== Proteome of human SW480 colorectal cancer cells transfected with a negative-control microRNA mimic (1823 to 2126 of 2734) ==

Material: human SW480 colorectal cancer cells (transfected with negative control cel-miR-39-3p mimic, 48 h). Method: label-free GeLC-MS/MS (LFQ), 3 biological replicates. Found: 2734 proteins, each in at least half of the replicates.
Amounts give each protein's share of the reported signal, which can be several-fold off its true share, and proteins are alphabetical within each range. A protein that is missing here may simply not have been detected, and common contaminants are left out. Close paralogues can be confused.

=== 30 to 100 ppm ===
symbol	protein_id
AAAS	Q9NRG9
ABCD3	P28288
ABHD10	Q9NUJ1
ACBD3	Q9H3P7
ACOX1	Q15067
ACSS2	Q9NR19
ADGRG1	Q9Y653
AGFG1	P52594
ANKLE2	Q86XL3
ATOX1	O00244
BAX	Q07812
BCAS2	O75934
BICD2	Q8TD16
CDK4/CDK15/CDK14	P11802
CHLSN	Q9BRJ6
CLPTM1	O96005
COPS7A	Q9UBW8
COX6C	P09669
CPSF2	Q9P2I0
CTR9	Q6PD62
CTSA	P10619
DCUN1D5/DCUN1D4	Q9BTE7
DDX52	Q9Y2R4
DNAJA3	Q96EY1
DOCK9	Q9BZ29
ERLIN2	O94905
ERMP1	Q7Z2K6
EXOSC5	Q9NQT4
EXOSC8	Q96B26
FBXO2	Q9UK22
FN1	P02751
GALK1	P51570
GBE1	Q04446
GPHN	Q9NQX3
HBS1L	Q9Y450
HECTD1	Q9ULT8
HIBADH	P31937
HLA-B	P01889
HNRNPLL	Q8WVV9
HOOK1	Q9UJC3
HSPA14	Q0VDF9
IFRD1	O00458
KLC1	Q07866
KRR1	Q13601
LANCL1	O43813
LSG1	Q9H089
LSM6	P62312
LUC7L	Q9NQ29
MAP1LC3B/MAP1LC3B2	Q9GZQ8
MAP1S	Q66K74
MARCKS	P29966
MDC1	Q14676
METTL3	Q86U44
MRPS26	Q9BYN8
MRPS34	P82930
NAA25	Q14CX7
NCEH1	Q6PIU2
NDUFA10	O95299
NFS1	Q9Y697
NMD3	Q96D46
NPM3	O75607
NUP160	Q12769
NUP43	Q8NFH3
PATL1	Q86TB9
PELO	Q9BRX2
PFN2	P35080
PGP	A6NDG6
PLOD1	Q02809
POLD2	P49005
PON2	Q15165
PPIG	Q13427
PPIL1	Q9Y3C6
PPP4R3A/PPP4R3B	Q6IN85
PPT1	P50897
PRIM1	P49642
PRRC1	Q96M27
PSMD10	O75832
PTRHD1	Q6GMV3
PWP2	Q15269
PYM1	Q9BRP8
RAB1A	P62820
RABGGTB	P53611
RB1	P06400
RBM26	Q5T8P6
RCN2	Q14257
RHOG/RHOJ/RHOQ	P84095
RNF40	O75150
RPAP3	Q9H6T3
RRAS2	P62070
RRP15	Q9Y3B9
RSU1	Q15404
RTF2	Q9BY42
S100A13	Q99584
S100A2	P29034
SAR1B	Q9Y6B6
SCARB2	Q14108
SEC16A	O15027
SEPHS1	P49903
SLC25A22/SLC25A18	Q9H936
SLC29A1	Q99808
SLC4A2/SLC4A3	P04920
SMARCC1	Q92922
SMARCE1	Q969G3
SPOUT1	Q5T280
SPRY4	Q9C004
SSR1	P43307
ST14	Q9Y5Y6
STAG2	Q8N3U4
STAM	Q92783
STAT3	P40763
SUN1	O94901
TBL1XR1/TBL1Y	Q9BZK7
THYN1	Q9P016
TIMM13	Q9Y5L4
TK1	P04183
TMCO1	Q9UM00
TMEM165	Q9HC07
TNIK	Q9UKE5
TRMT6	Q9UJA5
TTC9C	Q8N5M4
UBE2Z	Q9H832
UBXN1	Q04323
USP47	Q96K76
UTP6	Q9NYH9
VPS51	Q9UID3
WDR18	Q9BV38
WDR46	O15213
YES1	P07947
YME1L1	Q96TA2

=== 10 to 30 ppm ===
symbol	protein_id
ABCF3	Q9NUQ8
AIFM2	Q9BRQ8
ANKFY1	Q9P2R3
ANKHD1	Q8IWZ3
AP3B1	O00203
ARHGEF7/ARHGEF6	Q14155
ARL3	P36405
ARMT1	Q9H993
ARPC1A	Q92747
ARPC5	O15511
ATP6V0D1	P61421
BCAP29	Q9UHQ4
BDH1	Q02338
BROX	Q5VW32
BUD31	P41223
C11orf54	Q9H0W9
CBX5	P45973
CC2D1A	Q6P1N0
CCDC12	Q8WUD4
CCNB1	P14635
CD2BP2	O95400
CIRBP	Q14011
CKMT1A	P12532
CUL2	Q13617
CUL3	Q13618
DAD1	P61803
DARS2	Q6PI48
DCUN1D1	Q96GG9
DDX20	Q9UHI6
DIABLO	Q9NR28
DRG2	P55039
DSG2	Q14126
ECI2	O75521
ELP2	Q6IA86
EMC1	Q8N766
EMC7	Q9NPA0
ERAL1	O75616
ESF1	Q9H501
EXOSC2	Q13868
FAHD1	Q6P587
FAM83H	Q6ZRV2
FAM98B	Q52LJ0
FAR1	Q8WVX9
FLOT1	O75955
GALM	Q96C23
GBF1	Q92538
GEMIN4	P57678
GFUS	Q13630
GMDS	O60547
GMPPB	Q9Y5P6
GPRC5C	Q9NQ84
GRK6/GRK4/GRK5	P43250
GTF3C4	Q9UKN8
HACD3	Q9P035
HCCS	P53701
HEBP1	Q9NRV9
HEXIM1	O94992
HPCAL1/HPCA/NCALD	P37235
HTATSF1	O43719
ILKAP	Q9H0C8
IMP4	Q96G21
IPO9	Q96P70
IRF2BP2	Q7Z5L9
ISG15	P05161
IVD	P26440
IWS1	Q96ST2
KGD4	P82909
KIF21A	Q7Z4S6
KRI1	Q8N9T8
LACTB2	Q53H82
LDLR/LRP8	P01130
LIG1	P18858
LIG3	P49916
LNPEP	Q9UIQ6
LSM3	P62310
LSM4	Q9Y4Z0
LSS	P48449
MFAP1	P55081
MRPL1	Q9BYD6
MRPL14	Q6P1L8
MRPL45	Q9BRJ2
MRPS30	Q9NP92
MTA1	Q13330
MTPAP	Q9NVV4
MTX1	Q13505
NAPRT	Q6XQN6
NCBP2	P52298
NDUFA7	O95182
NDUFV2	P19404
NEBL	O76041
NECTIN1	Q15223
NELFB	Q8WX92
NIPSNAP1	Q9BPW8
NIPSNAP2	O75323
NOM1	Q5C9Z4
NOP9	Q86U38
NT5C3A	Q9H0P0
NTMT1	Q9BV86
NUDT1	P36639
NUDT19	A8MXV4
NUP54	Q7Z3B4
NUP85	Q9BW27
PARN	O95453
PAWR	Q96IZ0
PDHX	O00330
PDK3	Q15120
PITPNA	Q00169
PLCB3	Q01970
PLCG1	P19174
PLXNB2	O15031
POLR2C	P19387
PPHLN1	Q8NEY8
PPIL4	Q8WUA2
PPM1B	O75688
PPP1R10	Q96QC0
PPP1R18	Q6NYC8
PPP2R5E	Q16537
PREB	Q9HCU5
PRIM2	P49643
PRKAA1	Q13131
PRPF38A	Q8NAV1
PTGES2	Q9H7Z7
QNG1	Q5T6V5
RAP1GDS1	P52306
REXO4	Q9GZR2
RNASEH2C	Q8TDP1
RNF20	Q5VTR2
RNMT	O43148
RTF1	Q92541
RUNX2	Q13950
S100A16	Q96FQ6
SAFB2	Q14151
SCAMP1	O15126
SDF2L1	Q9HCN8
SEC31A	O94979
SF3B5	Q9BWJ5
SGPL1	O95470
SH2D4A	Q9H788
SH3GLB1	Q9Y371
SIGMAR1	Q99720
SMARCC2	Q8TAQ2
SMARCD2/SMARCD3	Q92925
SNRPF	P62306
SPATS2	Q86XZ4
STRA6	Q9BX79
STX3	Q13277
STXBP2	Q15833
SUZ12	Q15022
SWAP70	Q9UH65
THOC5	Q13769
THUMPD1	Q9NXG2
TIMM29	Q9BSF4
TMEM45B	Q96B21
TMEM59	Q9BXS4
TRIP12	Q14669
TSPYL1	Q9H0U9
UAP1	Q16222
UBE2T	Q9NPD8
UBL4A	P11441
UBLCP1	Q8WVY7
UBXN4	Q92575
UFL1	O94874
UQCRH	P07919
USP15	Q9Y4E8
UTP15	Q8TED0
VAMP3/VAMP2	Q15836
VPS4A	Q9UN37
VTI1B	Q9UEU0
WDR74	Q6RFH5
XAB2	Q9HCS7
YTHDC1	Q96MU7
ZC3H11A	O75152
ZFPL1	O95159
ZPR1	O75312
ZW10	O43264